== Oxylipins in arterial plasma of fetal sheep ==

Arterial plasma was sampled from sheep fetuses whose mothers were kept at low altitude. Oxidised fatty acid mediators were measured with a targeted mass spectrometry panel. The fetuses are the normoxic controls in a study of chronic gestational hypoxia.

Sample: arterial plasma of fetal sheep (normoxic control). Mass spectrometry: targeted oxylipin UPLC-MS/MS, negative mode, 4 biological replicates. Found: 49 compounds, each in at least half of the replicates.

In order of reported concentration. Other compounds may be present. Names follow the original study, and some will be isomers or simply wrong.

1. 17,18-DiHETE
2. 20-HETE
3. 13-HODE
4. 9,10-Epoxystearic acid
5. 11-HETE
6. 14,15-DiHETE
7. 9-HODE
8. 19,20-DiHDPA
9. 15-HETE
10. 15,16-DiHODE
11. 12-HETE
12. 17-HDoHE
13. 19(20)-EpDPE
14. 15-HEPE
15. 15(16)-EpODE
16. 9-KODE
17. 14-HDoHE
18. 11,12-DiHETrE
19. 9,10-DiHOME
20. 4-HDoHE
21. PGE2
22. 13-HOTrE
23. 14,15-DiHETrE
24. 12(13)-Ep-9-KODE
25. 13-KODE
26. 8-HETE
27. 15-deoxy-PGJ2
28. 12-HEPE
29. PGF2a
30. 5-HETE
31. 8,9-DiHETrE
32. 12,13-DiHOME
33. 5-HEPE
34. 12(13)-EpOME
35. 9(10)-EpODE
36. TXB2
37. 9-HOTrE
38. 5-KETE
39. 9(10)-EpOME
40. 15-keto-PGE2
41. 11(12)-EpETrE
42. 11(12)-EpETE
43. 12,13-DiHODE
44. 9,10-DiHODE
45. 14(15)-EpETrE
46. 12(13)-EpODE
47. 9-HETE
48. 9-HEPE
49. 5,6-DiHETrE